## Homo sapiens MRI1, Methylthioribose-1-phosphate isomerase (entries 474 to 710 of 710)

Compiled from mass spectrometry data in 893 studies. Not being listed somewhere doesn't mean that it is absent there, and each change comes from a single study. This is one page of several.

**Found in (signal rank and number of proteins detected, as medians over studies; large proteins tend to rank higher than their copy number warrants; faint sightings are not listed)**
embryonic stem cells | #4100 of 9000 (3 studies, 3400 to 4100)
A-498 cells | #3100 of 5300 (2 studies, 2100 to 4100)
interventricular septum | #3200 of 5400 (1 study)
NIH:OVCAR-3 cells | #3000 of 4900 (1 study)
Huh7 cells (Homo sapiens with MERS coronavirus) | #3600 of 6900 (1 study)
rectal cancer | #2700 of 4000 (1 study)
T47D cells | #3300 of 5700 (4 studies, 2400 to 3400)
BLM cells | #3800 of 7700 (1 study)
diffuse intrinsic pontine glioma cells | #2800 of 4100 (1 study)
mesangial cells | #3600 of 6800 (1 study)
KURAMOCHI cells | #3100 of 5100 (1 study)
HK-2 cells (Homo sapiens with Severe acute respiratory syndrome coronavirus 2) | #2900 of 4300 (1 study)
ML-2 cells | #3300 of 5800 (1 study)
luminal progenitor cells | #3400 of 5800 (1 study)
bone marrow mesenchymal stem cells | #3700 of 7100 (1 study)
Burkitt lymphoma tumor | #3100 of 4900 (1 study)
SK-OV-3 cells | #3100 of 4900 (2 studies, 3000 to 3200)
CD34+ bone marrow cells | #2800 of 4100 (1 study)
colorectal tumor | #2800 of 4000 (3 studies, 1600 to 4100)
SKOV3-IP1 cells | #3500 of 6300 (1 study)
cultured breast cell line | #3700 of 6900 (1 study)
HFFF-TERT fibroblasts | #3700 of 6900 (2 studies, 3600 to 3800)
GP2d cells | #3500 of 6200 (1 study)
HFFF-TERT fibroblasts (Homo sapiens with Vaccinia virus) | #3700 of 6900 (2 studies, 3700 to 3800)
cerebral organoids | #3700 of 6800 (5 studies, 1800 to 5100)
valve interstitial cells | #3900 of 7600 (1 study)
fibroblasts | #3900 of 7300 (3 studies, 2600 to 4400)
SNU-C5 cells (Homo sapiens with Escherichia coli) | #4300 of 9100 (1 study)
SNU-C5 cells | #4000 of 8000 (1 study)
VL-17A cells | #3500 of 6100 (1 study)
fibroblasts (Homo sapiens with Murine respirovirus) | #3900 of 7300 (1 study)
tumor pericytes | #3400 of 5600 (1 study)
NCI-H1568 cells | #3800 of 7200 (1 study)
liver sinusoidal endothelial cells | #3800 of 6800 (1 study)
Capan-2 cells | #3200 of 4900 (1 study)
vertebra bone marrow | #3400 of 5400 (1 study)
HEL92.1.7 cells | #3500 of 5800 (1 study)
fibroblasts (Homo sapiens with human cytomegalovirus) | #3800 of 6600 (1 study)
2-cell embryo | #3600 of 6100 (1 study)
PEO1 cells | #3700 of 6300 (1 study)
HMC3 cells | #4200 of 8100 (2 studies, 2900 to 5500)
ES-2 cells | #3200 of 4800 (1 study)
metastatic pancreatic ductal adenocarcinoma tumor | #3900 of 7000 (1 study)
vertebra | #3500 of 5700 (1 study)
germinal vesicle oocytes | #3700 of 6000 (1 study)
OV81.2 cells | #4000 of 7200 (1 study)
RC-K8 cells | #4200 of 7800 (1 study)
SK-BR-3 cells | #3600 of 5700 (2 studies)
differentiated neural progenitor cells | #3700 of 5900 (1 study)
lung tumor | #3900 of 6600 (3 studies, 2100 to 4100)
HPAC cells | #3800 of 6100 (1 study)
pluripotent stem cells | #3600 of 5600 (1 study)
SET-2 cells | #3700 of 5900 (1 study)
skull | #3500 of 5100 (1 study)
iPSC-derived neuronal cells | #4300 of 7600 (1 study)
low-grade serous ovarian carcinoma cell lines | #3600 of 5500 (1 study)
MDA-MB-231-LM2 cells | #3700 of 5600 (1 study)
glioma stem cells | #4600 of 8500 (2 studies, 4300 to 4900)
iPSC-derived neurons | #4300 of 7600 (2 studies, 3600 to 5000)
ARPE-19 cells | #4000 of 6600 (2 studies, 3000 to 5000)
Calu-3 cells (Homo sapiens with Severe acute respiratory syndrome coronavirus 2) | #4300 of 7400 (3 studies, 3600 to 4800)
induced neurons | #4700 of 8700 (2 studies, 4500 to 4800)
giant cell tumor of bone cells | #4200 of 7000 (1 study)
pancreatic stroma | #3700 of 5300 (1 study)
Calu-3 cells | #4400 of 7400 (2 studies, 3700 to 5000)
double-positive cells | #3900 of 5800 (1 study)
neural progenitor cells | #4200 of 6700 (2 studies, 3600 to 4800)
renal proximal tubular epithelial cells | #4500 of 7500 (1 study)
cortical organoids | #4000 of 6100 (1 study)
HT-29 cells | #5000 of 9400 (2 studies, 3900 to 6200)
osteoblasts | #4400 of 7100 (1 study)
iPSC-derived macrophages | #5000 of 9100 (1 study)
U-87 MG cells | #4600 of 7900 (2 studies, 3500 to 5700)
neurons | #4000 of 5800 (1 study)
HaCaT cells (Homo sapiens with Human alphaherpesvirus 1) | #4000 of 5800 (1 study)
iPSC-derived cardiomyocytes | #4300 of 6500 (3 studies, 4200 to 5300)
renal proximal tubular epithelial cells (Homo sapiens with BK polyomavirus) | #4600 of 7500 (1 study)
RS4;11 cells | #4100 of 5800 (1 study)
HFFF-TERT fibroblasts (Homo sapiens with Human betaherpesvirus 5) | #4700 of 7800 (1 study)
NCI-H660 cells | #5300 of 9500 (1 study)
hippocampal graft (Homo sapiens with Mus musculus) | #4800 of 7600 (1 study)
thoracic aorta | #4600 of 6800 (1 study)

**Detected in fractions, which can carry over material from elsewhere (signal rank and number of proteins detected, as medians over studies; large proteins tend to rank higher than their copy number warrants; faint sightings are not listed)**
IMR-90 cells, insoluble fraction | #950 of 7300 (1 study)
T128 cells, cell surface | #610 of 2800 (1 study)
HEK293 cells, soluble fraction | #830 of 4200 (1 study)
HEK293 cells, cytosol | #800 of 3500 (1 study)
HEK293F cells, cytoplasm | #1000 of 5700 (1 study)
fibroblasts, cytosol | #1100 of 6100 (1 study)
fibroblasts, cytosol (Homo sapiens with Murine respirovirus) | #1200 of 5900 (1 study)
L363 cells, cell surface | #880 of 3000 (1 study)
K562 cells, NP-40-soluble fraction | #1300 of 5400 (1 study)
LS1034 cells, culture medium | #1400 of 5700 (1 study)
HEK293T cells, microsomes | #1600 of 6400 (1 study)
LAPC-4 cells, extracellular vesicles | #1700 of 5600 (1 study)
IMR-90 cells, soluble fraction | #2000 of 7100 (1 study)

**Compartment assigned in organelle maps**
cytosol | U2OS cells, Flp-In 293 cells, HEK293 cells, SGBS preadipocytes, iPSC-CMs, CFBE41o- cells, A549 cells

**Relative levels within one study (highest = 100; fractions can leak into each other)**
haematopoietic and lymphoid cancer cell lines 100, pleura cancer cell lines 90, thyroid cancer cells 81, prostate cancer cell lines 74, down to central nervous system cancer cell lines 37
HCC1937 cells 100, LCC2 cells 90, MCF7 cells 89, SK-BR-3 cells 75, down to HCC70 cells 53
MDA-MB-468 cells 100, HCC2157 cells 96, HCC1937 cells 87, MDA-MB-453 cells 68, down to SUM185PE cells 50
RKO cells 100, induced pluripotent stem cells 68, HT-29 cells 22
foreskin fibroblasts 100, embryonic stem cells 52, embryoid bodies 52
Caki-2 cells 100, A-498 cells 16, ECRF24 cells 11, ACHN cells 11
PLB-985 cells 100, MOLM-13 cells 84, OCI-AML5 cells 75, HL-60 cells 73, down to RS4;11 cells 9
A375 cells 100, SH-4 cells 60, RPMI-7951 cells 52, G-361 cells 49, down to SK-MEL-3 cells 28
COR-L24 cells 100, TT cells 57, KYSE-270 cells 46, SU.86.86 cells 8
HEK293T cells 100, SK-N-AS cells 43, CAL-33 cells 36, Jurkat cells 23
HEK293T cells 100, RPE1 cells 37, U2OS cells 24, HCT116 cells 22
SNU-387 cells 100, PLC/PRF/5 cells 88, Huh7 cells 85, HuH-1 cells 76, down to HuH-6 cells 42
K562 cells 100, MCF7 cells 77, NCI-H2030 cells 76, LPS141 cells 62, down to BLM cells 26
PANC-1 cells 100, MIA PaCa-2 cells 86, AsPC-1 cells 81, Panc 10.05 cells 67, down to HPAC cells 37
SNU-387 cells 100, PLC/PRF/5 cells 89, Huh7 cells 87, PH5CM-LTb1 cells 78, down to Huh-6 cells 43
NCI-H23 cells culture medium 100, NCI-H1437 cells culture medium 57, NCI-H1975 cells culture medium 22
PANC-1 and stellate cell co-culture 100, PANC-1 cells 45
OVSAHO cells 100, IGROV1 cells 68, CaOV3 cells 46, A2780 cells 37, down to ES-2 cells 24
fractions of neural stem cells: cytosol 100, whole 72, nucleus 21
K562 cells 100, MOLM-16 cells 91, NOMO-1 cells 39
fractions of HEK293T cells: whole 100, microsomes 60, REEP5-positive ER membrane vesicles 44
fractions of HEK293T cells: whole 100, microsomes 64, SEC61b-positive ER membrane vesicles 47

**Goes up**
PeS-9 (4 µM, 48 h) vs DMSO vehicle — human 22Rv1 prostate cancer cells — 1.8× (n=3)
EBV infection (14 days) vs uninfected — primary B cells isolated from human peripheral blood and cultured — 1.4× (n=3)
EBV infection (28 days) vs uninfected — primary B cells isolated from human peripheral blood and cultured — 1.5× (n=3)
20 µM E2 vs untreated — human BT474 breast cancer cells — 2.6× (n=4)
BT-549 triple-negative breast cancer cells vs non-tumorigenic MCF-10A cells — human BT-549 breast cancer cells vs human MCF-10A breast epithelial cells — 1.8× (n=9)
SARS-CoV-2 infection (24 h) vs mock — human Calu-3 cells — 1.8× (n=3)
FBL knockdown vs scrambled control, 48 h — cultured human cells — 1.3× (n=3)
FBL knockdown vs scrambled control, 96 h — cultured human cells — 1.4× (n=3)
Barrett's esophagus vs normal esophagus — esophageal biopsies from humans — 2× (n=5)
LYSET knockout vs wild type — lysosomes purified from human HEK293T cells — 3.2× (n=3)
14 days on 3D PDMS scaffolds vs day 0 — CD34-positive hematopoietic stem cells from mobilized peripheral blood of healthy donors, expanded in vitro — 1.7× (n=4)
ulcer edge vs paired non-involved tissue — ileal biopsies from patients with Crohn's disease — 1.6× (n=8)
day 60 vs day 5 of maturation, wild type — human iPSC-derived cardiomyocytes — 2.7× (n=3)
iPSC-derived endothelial cells (day 21) vs undifferentiated iPSCs — human iPSC-derived endothelial cells vs human induced pluripotent stem cells — 3.2× (n=3)
chronic BRAF-inhibitor resistant vs parental, both DMSO-treated — human K029A melanoma cells — 2.3× (n=3)
day 34 vs day 22 of differentiation — kidney organoids differentiated from human induced pluripotent stem cells — 2.6× (n=3)
co-culture with neural progenitor cells vs spheroids alone — human MCF-7 breast cancer cells FACS-sorted from 3D spheroids — 1.4× (n=4)
long-term estrogen-deprived (LTED) vs parental, both serum-starved and unstimulated — human MCF7 breast cancer cells — 1.7× (n=3)
tamoxifen-resistant (TAMR) vs parental, both serum-starved and unstimulated — human MCF7 breast cancer cells — 1.9× (n=3)
formalin-fixed paraffin-embedded vs fresh frozen preservation — WHO grade I meningioma tumour tissue from patients — 1.8× (n=8)
5 uM brequinar (7 days) vs DMSO — human PaTu-8902 pancreatic cancer cells — 1.7× (n=3)
2 days after wounding vs 1 day after wounding — full-thickness skin biopsies from leg wounds of healthy older adults — 1.4× (n=14)
MPP8 knockout vs non-targeting control — human SK-N-BE2 neuroblastoma cells expressing Cas9 — 1.5× (n=3)
semantic dementia vs non-demented controls — laser-microdissected grey matter of temporal cortex from human post-mortem brain — 1.5× (n=22)
32 °C vs 37 °C in non-silencing control cells — human U-2 OS osteosarcoma cells — 2.2× (n=4)
32 °C vs 37 °C in CPSF6 knockdown cells — human U-2 OS osteosarcoma cells — 1.8× (n=4)

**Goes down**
PRDX6 knockdown vs control siRNA — human A549 lung carcinoma cells — quantified only in Control (n=3)
osteogenic induction for 14 days vs growth medium (day 0), mock control cells — human ASC/TERT1 adipose-derived mesenchymal stem cells carrying an empty vector — 1.7× (n=3)
30 days of differentiation vs undifferentiated stem cells — human neocortex-derived neuroepithelial stem cell cultures — 1.6× (n=3)
60 days of differentiation vs undifferentiated stem cells — human neocortex-derived neuroepithelial stem cell cultures — 1.5× (n=3)
DRESS vs healthy skin — pan-cytokeratin-positive keratinocytes laser-microdissected from FFPE skin biopsies of people — 1.5× (n=5)
toxic epidermal necrolysis vs healthy skin — pan-cytokeratin-positive keratinocytes laser-microdissected from FFPE skin biopsies of people — 1.8× (n=5)
doxycycline-induced EWSR1-FLI1 knockdown vs untreated — human EW-22 Ewing sarcoma cells with doxycycline-inducible EWSR1-FLI1 shRNA — 1.5× (n=3)
IFNα2a vs untreated, in USP18 knockout — human HAP1 cells — 1.5× (n=3)
ATP5F1B knockout vs wild type — human HEK293 cells — 1.9× (n=3)
chronic heat stress 39 °C for 1 day vs 37 °C, wild type — human HEK293T cells — 1.7× (n=3)
chronic heat stress 39 °C for 4 days vs 37 °C, Hsp90α knockout — human HEK293T cells — 1.8× (n=3)
HCMV infection (48 h) vs mock, in wild-type cells — human HFF-1 foreskin fibroblasts — 1.7× (n=4)
HCMV infection (72 h) vs mock, in wild-type cells — human HFF-1 foreskin fibroblasts — 1.6× (n=4)
HCMV infection (72 h) vs mock, in ZAP knockout cells — human HFF-1 foreskin fibroblasts — 1.6× (n=4)
LYN knockout vs wild type — secreted proteins in serum-free conditioned medium of human HS-5 bone marrow stromal cells — quantified only in LYN WT (n=3)
miR-940 overexpression vs control pre-miR transfection — human HT-1080 fibrosarcoma cells — 1.6× (n=4)
hydrogen peroxide (2 h, lysed 24 h later) vs untreated — proliferative early-passage human IMR90 lung fibroblasts — 1.6× (n=3)
day 2 vs day 0 of neuronal differentiation — H9 human embryonic stem cells differentiating into induced neurons by NGN2 induction — 1.5× (n=2)
day 4 vs day 0 of neuronal differentiation — H9 human embryonic stem cells differentiating into induced neurons by NGN2 induction — 1.6× (n=2)
day 6 vs day 0 of neuronal differentiation — H9 human embryonic stem cells differentiating into induced neurons by NGN2 induction — 1.7× (n=2)
day 8 vs day 0 of neuronal differentiation — H9 human embryonic stem cells differentiating into induced neurons by NGN2 induction — 1.6× (n=2); this study has 2 more such comparisons
9 days of differentiation vs undifferentiated iPSCs — human iPSC-derived NGN2-induced glial-free excitatory neurons (igNeurons) differentiated from iPSCs — 2.5× (n=3)
day 40 neurons vs undifferentiated iPSCs — human iPSC-derived NGN2-induced glial-free excitatory neurons (igNeurons) differentiated from iPSCs — 1.7× (n=3)
day 7 of neuronal induction vs undifferentiated iPSCs — human iPSC-derived cells carrying doxycycline-inducible NGN2, cultured feeder-free — 2.4× (n=3)
day 14 of neuronal induction vs undifferentiated iPSCs — human iPSC-derived cells carrying doxycycline-inducible NGN2, cultured feeder-free — 2.8× (n=3)
day 3 of neuronal differentiation vs undifferentiated iPSCs — human KOLF2.1J iPSCs differentiated into neurons in culture — 1.8× (n=5)
day 7 of neuronal differentiation vs undifferentiated iPSCs — human KOLF2.1J iPSCs differentiated into neurons in culture — 2.5× (n=5)
day 10 of neuronal differentiation vs undifferentiated iPSCs — human KOLF2.1J iPSCs differentiated into neurons in culture — 1.9× (n=5)
day 14 of neuronal differentiation vs undifferentiated iPSCs — human KOLF2.1J iPSCs differentiated into neurons in culture — 2.5× (n=5); this study has 2 more such comparisons
day 9 of differentiation vs day 0 iPSCs — human Ff-I01 iPSCs differentiated into hepatocyte-like cells in 2D culture — 1.6× (n=3)
day 11 of differentiation vs day 0 iPSCs — human Ff-I01 iPSCs differentiated into hepatocyte-like cells in 2D culture — 2.2× (n=3)
day 13 of differentiation vs day 0 iPSCs — human Ff-I01 iPSCs differentiated into hepatocyte-like cells in 2D culture — 2.2× (n=3)
day 17 of differentiation vs day 0 iPSCs — human Ff-I01 iPSCs differentiated into hepatocyte-like cells in 2D culture — 3.1× (n=2)
basal-out suspension culture vs Matrigel culture, both in differentiation medium for 6 days — human jejunal enteroids derived from adult stem cells — 1.8× (n=4)
PMA vs untreated, in SNORD127-inactivated cells — human K562 cells with SNORD127 gene inactivated — 1.6× (n=3)
PMA vs untreated, in SNORD98-inactivated cells — human K562 cells with SNORD98 gene inactivated — 1.5× (n=4)
imatinib-resistant ImR vs parental K562, both drug-free — human K562 chronic myeloid leukemia cells and their imatinib-resistant derivative ImR — 1.4× (n=4)
100 nM CG-428 (2 h) vs DMSO — human KM-12 colorectal cancer cells — 1.5× (n=3)
differentiation day 4 (96 h) vs proliferating myoblasts (day -1) — immortalized human KM155C25 skeletal muscle satellite cells — 1.3× (n=3)
hepatocellular carcinoma tumor vs adjacent non-tumor tissue — liver tissue from patients with hepatocellular carcinoma — 2.1× (n=124)
hepatocellular carcinoma tumor vs matched adjacent non-tumor tissue — liver tissue of hepatocellular carcinoma patients — 2× (n=8)
LNCaP prostate cancer cells vs benign RWPE-1 cells, both in MEM — human LNCaP prostate cancer cells vs human RWPE-1 benign prostate epithelial cells — 1.6× (n=3)
day 15 of differentiation vs day 0, wild type — human LUHMES cells differentiated towards neurons in culture — 1.9× (n=3)
A-83-01 vs no inhibitor, both with TGFb — human LX2 hepatic stellate cells — 1.8× (n=3)
doxycycline-induced expanded PABPN1 (Ala16) vs vehicle — cytosolic fraction of human MB135 myoblasts with inducible PABPN1 Ala16 — 3.4× (n=3)
MDA-MB-231 triple-negative breast cancer cells vs non-tumorigenic MCF-10A cells — human MDA-MB-231 breast cancer cells vs human MCF-10A breast epithelial cells — 2.5× (n=9)
doxycycline-induced EWSR1-FLI1 knockdown vs untreated — human MHH-ES-1 Ewing sarcoma cells with doxycycline-inducible EWSR1-FLI1 shRNA — 1.7× (n=3)
day 10 vs day 1 of differentiation, without IGF1 — primary human myotubes differentiated in culture from skeletal muscle myoblasts in serum-free medium — 1.5× (n=4)
day 10 vs day 1 of differentiation, with IGF1 — primary human myotubes differentiated in culture from skeletal muscle myoblasts in serum-free medium — 1.5× (n=4)
DNMT3L knockout vs wild type — chromatin-enriched fraction of human H9 naive pluripotent stem cells — 1.8× (n=3)
long-term zinc treatment vs untreated — human PC-3 prostate cancer cells — 2.5× (n=3)
doxycycline-induced EWSR1-FLI1 knockdown vs untreated — human POE Ewing sarcoma cells with doxycycline-inducible EWSR1-FLI1 shRNA — 1.5× (n=3)
signet ring carcinoma cells vs non-cancerous epithelial cells — laser-microdissected cells from formalin-fixed prostate tissue of a patient with signet ring cell carcinoma — 1.7× (n=3)
doxycycline-induced EWSR1-FLI1 knockdown vs untreated — human RD-ES Ewing sarcoma cells with doxycycline-inducible EWSR1-FLI1 shRNA — 1.5× (n=3)
day 18 vs day 0 of neuronal induction, 2D culture — human ReNcell neural stem cells differentiated into neurons — 1.4× (n=2)
day 8 vs day 0 of neuronal induction, 3D culture — human ReNcell neural stem cells differentiated into neurons — 1.3× (n=2)
day 18 vs day 0 of neuronal induction, 3D culture — human ReNcell neural stem cells differentiated into neurons — 1.6× (n=2)
retinoic acid in 10% FBS for 6 days vs undifferentiated — human SH-SY5Y neuroblastoma cells — 1.7× (n=3)
500 nM decitabine vs untreated — human SKOV3-IP1 ovarian cancer cells — 1.6× (n=3)
FB23-2 (8 µM, 24 h) vs DMSO — patient-derived SU-DIPGXIII diffuse midline glioma cells — 3.1× (n=3)
oxaliplatin vs untreated, both with OGT knockdown — human SW620 colorectal cancer cells — 2.4× (n=3)
doxycycline-induced EWSR1-FLI1 knockdown vs untreated — human TC-32 Ewing sarcoma cells with doxycycline-inducible EWSR1-FLI1 shRNA — 1.6× (n=3)
Semliki Forest virus infection vs mock — human THP-1 cells — 1.5× (n=4)
PMA-differentiated M0 macrophages vs undifferentiated THP-1 monocytes — PMA-differentiated human THP-1 macrophages vs human THP-1 cells — 1.5× (n=3)
TNF plus Smac mimetic plus IDN-6556 (3 h) vs untreated — culture supernatant of human U937 cells — 1.8× (n=4)

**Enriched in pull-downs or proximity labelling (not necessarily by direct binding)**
NDUFA9 pull-down vs mitochondrial-targeted control, empty vector, DMSO — streptavidin pull-downs of mitochondrial fractions from human cultured cells expressing TurboID (BF) fusions — 3× (n=3)
ATP5A pull-down vs mitochondrial-targeted control, empty vector, DMSO — streptavidin pull-downs of mitochondrial fractions from human cultured cells expressing TurboID (BF) fusions — 2.2× (n=3)
BirA*-GR pull-down vs BirA* alone, both with dexamethasone — BioID streptavidin pull-downs of BirA*-GR from human Flp-In T-REx 293 cells vs streptavidin pull-downs of BirA* control from human Flp-In T-REx 293 cells — 5.1× (n=2)
anti-FLAG pull-down of 3xFLAG-RIPK2 vs IgG control pull-down — immunoprecipitates from RIPK2-knockout human HEK293T cells transfected with RIPK2 constructs — quantified only in RIPK2-FLAG (n=4)
FAM134C homodimer pull-down vs Venus fragments alone — anti-GFP pull-downs from human HEK293T cells transiently expressing split-Venus fragments — 4.2× (n=3)
PRICKLE2 miniTurboID vs miniTurboID alone — streptavidin pull-downs of biotinylated proteins from human HEK293 T-REx cells expressing miniTurboID-V5 — 3.1× (n=5)
PRICKLE3 miniTurboID vs miniTurboID alone — streptavidin pull-downs of biotinylated proteins from human HEK293 T-REx cells expressing miniTurboID-V5 — 4.1× (n=5)

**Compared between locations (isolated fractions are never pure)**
nucleus vs cytosol, resting cells — Homo sapiens CD4+ T cells — 3.9× lower (n=3)
membrane/organelle fraction vs cytosol, resting cells — Homo sapiens CD4+ T cells — 2.6× lower (n=3)
isolated cerebral vessels vs bulk cortical tissue — cortical brain tissue of healthy adult humans — 3.4× lower (n=4)
nucleus vs cytoplasm in mock-infected cells — Homo sapiens cultured cells — 2.6× lower (n=4)
supermeres vs extracellular vesicle pellet, 3D culture — conditioned medium of human DiFi colorectal cancer cells — quantified only in EV pellet 3D (n=3)
fibroblasts vs iPSCs — Homo sapiens — 1.5× higher (n=3)
foreskin fibroblasts vs H9 embryonic stem cells — Homo sapiens — 1.9× higher (n=3)
foreskin fibroblasts vs HS980 embryonic stem cells — Homo sapiens — 1.3× higher (n=3)
immortalized HCMEC/D3 cells vs primary HBMVEC — Homo sapiens — 2.1× higher (n=3)
nuclear fraction vs cytoplasmic fraction — Homo sapiens HEK293F cells — 6.8× lower (n=4)
microsomes vs cell lysate — human HEK293T cells expressing cleavable epitope-tagged REEP5 — 1.5× lower (n=3)
microsomes vs cell lysate — human HEK293T cells expressing cleavable epitope-tagged SEC61b — 1.6× lower (n=3)
HT-29 cells vs iPSCs — Homo sapiens — 3× lower (n=3)
Huh-7 Lunet hepatoma cells vs HEK293 cells — Homo sapiens — quantified only in HEK293 (n=4)
hiPS cells vs HEK293 cells, both carrying inducible KRAB-dCas9 — Homo sapiens — 3.4× lower (n=3)
KURAMOCHI vs OVSAHO cells — Homo sapiens — 3.7× lower (n=6)
KURAMOCHI vs CAOV3 cells — Homo sapiens — 1.7× lower (n=6)
nucleus vs whole cell input — human neural stem cells — 3.5× lower (n=4)
nucleus vs cytosol — human neural stem cells — 4.8× lower (n=4)
PC3 vs 22RV1 cells, both vehicle controls in full medium — Homo sapiens — 2.7× higher (n=2)
RKO cells vs iPSCs — Homo sapiens — 1.4× higher (n=3)